## WNK1, Serine/threonine-protein kinase WNK1 in Homo sapiens (entries 1 to 274 of 824)

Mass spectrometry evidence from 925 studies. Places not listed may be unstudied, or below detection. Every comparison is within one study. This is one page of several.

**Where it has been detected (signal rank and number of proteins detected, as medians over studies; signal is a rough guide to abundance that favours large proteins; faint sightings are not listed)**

• K029A cells: rank 140 of 6600 (1 study)
• T2 cells: rank 350 of 4700 (1 study)
• ovarian clear cell carcinoma cells: rank 420 of 6100 (1 study)
• NCM460 cells: rank 200 of 1300 (1 study)
• HCCLM3 cells: rank 450 of 5800 (1 study)
• prefrontal cortex: rank 580 of 8500 (1 study)
• GSC456 glioblastoma stem cells: rank 550 of 7000 (1 study)
• embryoid bodies: rank 580 of 7200 (1 study)
• T-ALL cells: rank 610 of 7500 (1 study)
• iPSC-derived retinal pigment epithelium: rank 740 of 7600 (1 study)
• A549 cells (Homo sapiens with Simian adenovirus Y25 with Severe acute respiratory syndrome coronavirus 2): rank 690 of 6400 (1 study)
• QH cells: rank 520 of 3500 (1 study)
• cultured breast cell line: rank 760 of 6900 (1 study)
• SCC13 cells: rank 640 of 4400 (1 study)
• LM2 cells: rank 840 of 7400 (1 study)
• foreskin fibroblasts: rank 840 of 7200 (1 study)
• T24 cells: rank 750 of 5700 (3 studies, 420 to 2700)
• Burkitt lymphoma tumor: rank 690 of 4900 (1 study)
• MOLT-4 cells: rank 750 of 5600 (2 studies, 520 to 980)
• A549-hACE2 cells (Homo sapiens with Severe acute respiratory syndrome coronavirus 2): rank 830 of 6700 (1 study)
• bone marrow reticulocytes: rank 420 of 1700 (1 study)
• SNU-C5 cells (Homo sapiens with Escherichia coli): rank 970 of 9100 (1 study)
• Ishikawa cells: rank 840 of 6800 (1 study)
• A549-hACE2 cells: rank 840 of 6700 (1 study)
• osteosarcoma cells: rank 870 of 7100 (1 study)
• SNU-C5 cells: rank 920 of 8000 (1 study)
• MEL202 R625G-DEG cells: rank 930 of 7900 (1 study)
• BT-549 cells: rank 880 of 7000 (3 studies, 860 to 1800)
• OCI-Ly1 cells: rank 970 of 7900 (1 study)
• RC-K8 cells: rank 970 of 7800 (1 study)
• MRC-5 cells: rank 850 of 5900 (1 study)
• testis: rank 830 of 5700 (1 study)
• MRC-5 cells (Homo sapiens with Simian adenovirus Y25 with Severe acute respiratory syndrome coronavirus 2): rank 880 of 5900 (1 study)
• bone marrow mesenchymal stem cells: rank 960 of 7100 (1 study)
• reticulocytes: rank 390 of 1200 (1 study)
• pleura: rank 870 of 5500 (1 study)
• OVCAR-8 cells: rank 920 of 6000 (3 studies, 380 to 1400)
• dorsolateral prefrontal cortex: rank 630 of 2800 (1 study)
• iPSC-derived astrocytes (Homo sapiens with JC polyomavirus): rank 1000 of 7600 (1 study)
• red blood cells: rank 340 of 800 (4 studies, 240 to 520)
• tumor: rank 960 of 6200 (1 study)
• giant cell tumor of bone cells: rank 1000 of 7000 (1 study)
• osteoblasts: rank 1100 of 7100 (1 study)
• kidney cortex: rank 400 of 960 (1 study)
• COR-L24 cells: rank 1200 of 8500 (1 study)
• iPSC-derived neural cells: rank 1200 of 8300 (1 study)
• midbrain organoids: rank 1000 of 6300 (1 study)
• KBM-7 cells: rank 1200 of 7500 (1 study)
• pancreatic neuroendocrine neoplasm: rank 1100 of 7000 (1 study)
• kidney tubular epithelial cells: rank 1300 of 9200 (1 study)
• hTERT RPE-1 cells: rank 1100 of 7100 (3 studies, 1100 to 1500)
• NCI-H929 cells: rank 1300 of 8500 (1 study)
• iPSC-derived microglia: rank 1100 of 6500 (3 studies, 1100 to 2300)
• blood: rank 640 of 2000 (2 studies, 140 to 1100)
• Hep3B2.1-7 cells: rank 1200 of 6600 (1 study)
• mesenchymal stem cells: rank 1200 of 6900 (2 studies, 990 to 1400)
• WM239A cells: rank 1300 of 7200 (1 study)
• NALM-6 cells: rank 1300 of 8100 (1 study)
• iPSC-derived cardioids: rank 1000 of 4600 (1 study)
• OE33 cells: rank 910 of 3700 (1 study)
• blood platelets: rank 910 of 3700 (2 studies, 630 to 1200)
• Huh7 cells (Homo sapiens with SARS coronavirus): rank 1200 of 6500 (1 study)
• T47D cells: rank 1200 of 5700 (4 studies, 720 to 2100)
• LPS141 cells: rank 1300 of 6600 (1 study)
• mammary epithelial and breast cancer cell lines: rank 1000 of 4300 (1 study)
• B cells: rank 1100 of 4900 (2 studies, 380 to 1800)
• SW620 cells: rank 1300 of 6700 (4 studies, 850 to 1500)
• lymphoblastoid cells: rank 970 of 3600 (2 studies, 600 to 1300)
• SK-BR-3 cells: rank 1200 of 5700 (2 studies)
• Mast97 cells: rank 1500 of 8700 (1 study)
• aortic smooth muscle cells: rank 1200 of 5300 (1 study)
• MDA-MB-231-LM2 cells: rank 1200 of 5600 (1 study)
• ABC-1 cells: rank 950 of 3300 (1 study)
• HaCaT cells (Homo sapiens with Human alphaherpesvirus 1): rank 1300 of 5800 (1 study)
• dermal microvascular endothelial cells: rank 1400 of 6700 (2 studies, 1200 to 1500)
• luminal progenitor cells: rank 1300 of 5800 (1 study)
• glioma stem cells: rank 1600 of 8500 (2 studies, 650 to 2500)
• KCNR cells: rank 1600 of 8700 (1 study)
• mammary xenograft tumor (Homo sapiens with Mus musculus): rank 1600 of 8100 (1 study)
• spleen: rank 980 of 3200 (1 study)
• CHP-212 cells: rank 760 of 1900 (1 study)
• mesangial cells: rank 1400 of 6800 (1 study)
• SW480 and SW620 cells: rank 1100 of 3700 (1 study)
• LS1034 cells: rank 1600 of 7900 (1 study)
• LS174T cells: rank 1400 of 6000 (1 study)
• HFFF-TERT fibroblasts (Homo sapiens with human cytomegalovirus): rank 1400 of 5800 (1 study)
• HEL92.1.7 cells: rank 1400 of 5800 (1 study)
• LGG275 astrocytoma cells: rank 1300 of 5300 (1 study)
• synovial membrane: rank 1500 of 7000 (1 study)
• induced neurons: rank 1600 of 7600 (3 studies, 890 to 2800)
• pericytes (Homo sapiens with Severe acute respiratory syndrome coronavirus 2): rank 1500 of 6500 (1 study)
• H1299 cells: rank 1600 of 7300 (3 studies, 1400 to 1600)
• HLE-B3 cells: rank 1300 of 4600 (1 study)
• placenta barrier model: rank 1600 of 7000 (1 study)
• MIA PaCa-2 cells: rank 1500 of 6100 (9 studies, middle half 850 to 2000)
• HFFF2 cells: rank 1500 of 6700 (1 study)
• pericytes (Homo sapiens with Human immunodeficiency virus 1 with Severe acute respiratory syndrome coronavirus 2): rank 1500 of 6500 (1 study)
• HK-2 cells (Homo sapiens with Severe acute respiratory syndrome coronavirus 2): rank 1200 of 4300 (1 study)
• MM6 cells: rank 1500 of 5900 (1 study)
• 1321N1 cells: rank 2000 of 11000 (1 study)
• MD55A3 cells: rank 1700 of 7700 (1 study)
• cervical squamous cell carcinoma cells: rank 1500 of 6300 (1 study)
• OCI-AML3 cells: rank 1400 of 5100 (2 studies, 940 to 1800)
• A431 cells: rank 1700 of 8000 (2 studies, 1100 to 2400)
• HPAC cells: rank 1500 of 6100 (1 study)
• A673 cells: rank 1500 of 6300 (1 study)
• 1BR3-hTERT cells: rank 1700 of 7400 (1 study)
• substantia nigra: rank 1400 of 5000 (2 studies, 570 to 2200)
• differentiated neural progenitor cells: rank 1500 of 5900 (1 study)
• NB1 cells: rank 1800 of 8300 (2 studies, 420 to 3100)
• SK-MEL-28 cells: rank 2000 of 11000 (1 study)
• Panc 10.05 cells: rank 1400 of 5500 (1 study)
• Flp-In 293 cells: rank 1700 of 7700 (1 study)
• HT-1080 cells: rank 1800 of 8200 (3 studies, 1500 to 2700)
• retinal pigment epithelium: rank 1700 of 7100 (1 study)
• SEM cells: rank 1800 of 8100 (1 study)
• breast: rank 1500 of 5900 (3 studies, 1500 to 4400)
• CD34+ hematopoietic stem/progenitor cells: rank 1700 of 7000 (1 study)
• JJN-3 cells: rank 1800 of 8400 (1 study)
• motor cortex: rank 1100 of 3000 (1 study)
• CD4+ T cells: rank 1800 of 7700 (3 studies, 1400 to 4600)
• MOLM-13 cells: rank 1800 of 7600 (2 studies, 1300 to 2200)
• PL-21 cells: rank 1600 of 5700 (1 study)
• Mono-Mac-6 cells: rank 1600 of 6000 (1 study)
• NT2 cells: rank 1600 of 6100 (2 studies, 1100 to 2100)
• perirhinal cortex: rank 1500 of 4900 (1 study)
• THP-1 cells: rank 1600 of 5900 (12 studies, middle half 1200 to 1900)
• peripheral blood mononuclear cells: rank 1600 of 6100 (4 studies, 740 to 2300)
• kidney tubules: rank 1500 of 5000 (1 study)
• A-498 cells: rank 1800 of 7400 (1 study)
• NCI-H23 cells: rank 1600 of 5400 (2 studies, 740 to 2400)
• A549 cells (Homo sapiens with Influenza B virus): rank 1600 of 5300 (1 study)
• HFFF-TERT fibroblasts: rank 1800 of 6900 (2 studies, 790 to 2700)
• pericytes: rank 1700 of 6500 (1 study)
• astrocytes: rank 1600 of 5600 (1 study)
• cerebral cortex: rank 1600 of 5600 (3 studies, 1500 to 2100)
• CD8+ CAR-T cells: rank 1700 of 6400 (1 study)
• SD-1 cells: rank 1600 of 5700 (1 study)
• D283 Med cells: rank 2100 of 9600 (1 study)
• BLM cells: rank 1900 of 7700 (1 study)
• MDA-MB-231 cells: rank 1600 of 5700 (21 studies, middle half 1200 to 2900)
• entorhinal cortex: rank 1500 of 4800 (1 study)
• CHME3 cells: rank 1300 of 3800 (1 study)
• HEK293 Flp-In cells: rank 2000 of 8400 (1 study)
• fibroblasts (Homo sapiens with Murine respirovirus): rank 1900 of 7300 (1 study)
• melanoma: rank 1900 of 7300 (3 studies, 1800 to 3000)
• bone marrow plasma cells: rank 1500 of 4400 (2 studies, 940 to 2000)
• SW1990 cells: rank 1800 of 7000 (1 study)
• soleus muscle: rank 1700 of 5800 (1 study)
• UM-UC-3 cells: rank 1400 of 4100 (2 studies, 1400 to 1500)
• T-REx-293 cells: rank 1900 of 7100 (2 studies, 1400 to 2300)
• lung endothelial cells: rank 2000 of 8500 (1 study)
• MAST109 cells: rank 2100 of 8700 (1 study)
• HFFF-TERT fibroblasts (Homo sapiens with Vaccinia virus): rank 1800 of 6900 (2 studies, 840 to 2900)
• kidney endothelial cells: rank 2100 of 8500 (1 study)
• articular chondrocytes: rank 1900 of 7200 (1 study)
• HAP1 cells: rank 1900 of 7100 (10 studies, middle half 1000 to 2200)
• liver sinusoidal endothelial cells: rank 1800 of 6800 (1 study)
• HMy2.C1R cells: rank 2000 of 7700 (1 study)
• OCI-AML2 cells: rank 1700 of 6100 (1 study)
• SNU-423 cells: rank 1800 of 6600 (1 study)
• RS4;11 cells: rank 1700 of 5800 (1 study)
• lymphoma cell lines: rank 2200 of 9100 (1 study)
• NT2-D1 cells: rank 1600 of 4800 (1 study)
• LS180 cells: rank 2400 of 11000 (1 study)
• A549 cells (Homo sapiens with Influenza A virus): rank 1900 of 7100 (4 studies, 1500 to 2600)
• heart left ventricle: rank 1700 of 5500 (3 studies, 1600 to 2500)
• BT-20 cells: rank 1800 of 6000 (2 studies, 900 to 2700)
• liver endothelial cells: rank 2100 of 8400 (1 study)
• liver spheroids: rank 1800 of 5900 (1 study)
• KG-1a cells: rank 1800 of 6000 (1 study)
• brain: rank 1600 of 5100 (3 studies, 1600 to 1900)
• CA1 region of hippocampus: rank 1700 of 5300 (1 study)
• synovial fibroblasts: rank 1500 of 4100 (2 studies, 840 to 2100)
• glomeruli: rank 1400 of 3400 (2 studies, 500 to 2200)
• ARPE-19 cells: rank 1900 of 6600 (2 studies, 1300 to 2500)
• MCF7 and T47D cells: rank 2000 of 7400 (1 study)
• Flp-In T-REx 293 cells: rank 2100 of 8300 (1 study)
• white matter: rank 1300 of 3100 (4 studies, 700 to 1500)
• stem cell-derived cerebral organoids: rank 1800 of 5600 (1 study)
• HEL cells: rank 1700 of 5500 (1 study)
• QBI-293 cells: rank 2000 of 7000 (1 study)
• vertebra: rank 1800 of 5700 (1 study)
• Ewing sarcoma cells: rank 2000 of 7300 (1 study)
• MFM223 and MDA-MB-231 cells: rank 2000 of 6900 (1 study)
• medulloblastoma tumor: rank 2200 of 8300 (1 study)
• right atrium: rank 1700 of 5200 (2 studies, 1000 to 2400)
• brain endothelial cells: rank 2200 of 8500 (1 study)
• hippocampus: rank 1500 of 4200 (3 studies, 960 to 1900)
• neural progenitor cells: rank 2000 of 7300 (3 studies, 2000 to 3300)
• Kasumi-1 cells: rank 1700 of 5000 (2 studies, 1300 to 2100)
• platelets: rank 1400 of 3500 (3 studies, 1200 to 2100)
• cultured cancer cells: rank 2200 of 8300 (1 study)
• HEK293 cells: rank 1900 of 6200 (40 studies, middle half 1400 to 2400)
• MNT-1 cells: rank 1800 of 5800 (2 studies, 1200 to 2500)
• Merkel cell carcinoma xenograft tumor (Homo sapiens with Mus musculus): rank 2500 of 11000 (1 study)
• U1 cells (Homo sapiens with Human immunodeficiency virus 1): rank 1900 of 6400 (1 study)
• glioblastoma cells: rank 2000 of 6800 (4 studies, 680 to 2500)
• EA.hy926 cells: rank 2200 of 7900 (2 studies, 2100 to 2200)
• iPSC-derived macrophages: rank 1800 of 5300 (3 studies, 1600 to 2100)
• SIG-M5 cells: rank 1900 of 5800 (1 study)
• trophectoderm-like cells: rank 2300 of 8600 (1 study)
• CD4+CCR6+ T cells: rank 1700 of 5000 (1 study)
• NCI-H1568 cells: rank 2100 of 7200 (1 study)
• colon submucosa/wall: rank 1300 of 3000 (1 study)
• BT-474 cells: rank 1900 of 5800 (4 studies, 1600 to 3600)
• aortic endothelial cells: rank 2300 of 8600 (1 study)
• HUVEC-CS cells: rank 1900 of 5900 (1 study)
• U2OS cells: rank 2000 of 6700 (12 studies, middle half 1600 to 2500)
• HEK293T cells (Homo sapiens with Severe acute respiratory syndrome coronavirus 2): rank 1800 of 5200 (1 study)
• SK-MEL-2 cells: rank 2000 of 6600 (1 study)
• 2102Ep cells: rank 1400 of 3200 (1 study)
• T cells: rank 1700 of 4800 (4 studies, 1400 to 1900)
• low-grade serous ovarian carcinoma cell lines: rank 1900 of 5500 (1 study)
• cardiac endothelial cells: rank 2300 of 8400 (1 study)
• PSN1 cells: rank 2400 of 8900 (1 study)
• GAMG cells: rank 2100 of 7000 (2 studies, 1800 to 2400)
• HFFF-TERT fibroblasts (Homo sapiens with Human betaherpesvirus 5): rank 2100 of 7000 (2 studies, 1800 to 2400)
• UT-7 cells: rank 1900 of 5900 (1 study)
• SET-2 cells: rank 1900 of 5900 (1 study)
• SW480 cells: rank 2100 of 6700 (8 studies, middle half 1700 to 2800)
• iPSC-derived neuronal cells: rank 2200 of 7600 (1 study)
• 22Rv1 cells: rank 1800 of 5200 (7 studies, 1300 to 3100)
• blood outgrowth endothelial cells: rank 2300 of 8300 (1 study)
• cultured adipocytes: rank 2000 of 6000 (1 study)
• A549 cells: rank 2000 of 6300 (25 studies, middle half 1200 to 2300)
• THP-1 cells (Homo sapiens with Semliki Forest virus): rank 1800 of 4900 (1 study)
• epidermis of skin equivalent: rank 1600 of 3700 (1 study)
• subcutaneous adipose tissue: rank 1600 of 3900 (3 studies, 1500 to 1900)
• U-87 MG cells: rank 1900 of 5200 (4 studies, 1700 to 2600)
• A1847 cells: rank 1700 of 4400 (1 study)
• iPSC-derived astrocytes: rank 2100 of 6800 (4 studies, 1900 to 2500)
• WaGa cells (Homo sapiens with Merkel cell polyomavirus): rank 1700 of 4200 (1 study)
• lymph node perfusate: rank 1000 of 1500 (1 study)
• meibomian gland carcinoma cells: rank 1600 of 3800 (1 study)
• cancer cell lines: rank 2200 of 6900 (2 studies, 1300 to 3100)
• induced pluripotent stem cells: rank 2300 of 7700 (12 studies, middle half 2000 to 2700)
• myoblasts (Homo sapiens with Zika virus): rank 1500 of 3300 (1 study)
• SiHa cells (Homo sapiens with Human papillomavirus type 16): rank 1600 of 3900 (1 study)
• bronchial epithelial cells: rank 1600 of 3600 (2 studies, 1000 to 2100)
• TT cells: rank 2400 of 8100 (1 study)
• cardiac organoids: rank 1900 of 5200 (2 studies, 680 to 3100)
• embryonic stem cells: rank 2200 of 7200 (5 studies, 860 to 3600)
• Jurkat cells: rank 2200 of 6800 (11 studies, middle half 1900 to 2900)
• valve interstitial cells: rank 2300 of 7600 (1 study)
• dermal fibroblasts: rank 2000 of 5800 (7 studies, 1400 to 3000)
• LX-2 cells: rank 2200 of 7300 (2 studies, 2100 to 2400)
• hESC-derived organoids: rank 2200 of 7200 (1 study)
• AC16 cells (Homo sapiens with Severe acute respiratory syndrome coronavirus 2): rank 1700 of 4400 (1 study)
• 293T cells (Homo sapiens with Severe acute respiratory syndrome coronavirus 2): rank 2300 of 7600 (1 study)
• 293T cells: rank 2300 of 7600 (1 study)
• THP-1 cells (Homo sapiens with Mycobacterium marinum): rank 1500 of 3100 (1 study)
• pelvis: rank 2000 of 5400 (1 study)
• esophagus: rank 2000 of 5800 (3 studies, 1500 to 3000)
• pluripotent stem cell-derived neurons: rank 1700 of 4100 (1 study)
• RERF-LC-KJ cells: rank 1500 of 3300 (1 study)
• Huh7 cells (Homo sapiens with MERS coronavirus): rank 2200 of 6900 (1 study)
• myoblasts: rank 1600 of 3400 (1 study)
• pancreatic islets: rank 1900 of 4700 (3 studies, 1400 to 2600)
• SH-SY5Y cells: rank 2400 of 8000 (10 studies, middle half 1700 to 3000)
• Hs 578T cells: rank 2100 of 5600 (2 studies, 1300 to 2800)
• Expi293F cells: rank 1600 of 3400 (1 study)
• JeKo-1 cells: rank 2000 of 5500 (1 study)
• DKFZ-BT66 cells: rank 2100 of 5700 (1 study)
• H4 neuroglioma cells: rank 1600 of 3500 (1 study)
• ML-2 cells: rank 2100 of 5800 (1 study)
• blood neutrophils: rank 1700 of 4000 (7 studies, 1300 to 2800)
• breast tumor: rank 1900 of 4900 (3 studies, 1500 to 2800)
• macrophages: rank 1700 of 3600 (2 studies, 1500 to 1900)
• memory T cells: rank 2100 of 5500 (1 study)
• U937 cells: rank 2200 of 6100 (4 studies, 570 to 2600)
• colon: rank 1900 of 4600 (4 studies, 1500 to 2900)
• temporal cortex: rank 1900 of 4800 (2 studies, 1900 to 2000)
• KM12C cells: rank 2300 of 6800 (1 study)